**Chlorocebus sabaeus WDHD1 WD repeat and HMG-box DNA binding protein 1**

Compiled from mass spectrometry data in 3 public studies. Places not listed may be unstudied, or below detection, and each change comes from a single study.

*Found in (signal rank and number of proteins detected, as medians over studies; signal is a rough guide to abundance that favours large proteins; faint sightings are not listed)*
Vero E6 cells (Chlorocebus sabaeus with Severe acute respiratory syndrome coronavirus 2) [rank 1700 of 5200 (2 studies, 1400 to 2000)]
Vero E6 cells [rank 1900 of 6100 (1 study)]
COS-7 cells [rank 2200 of 7900 (1 study)]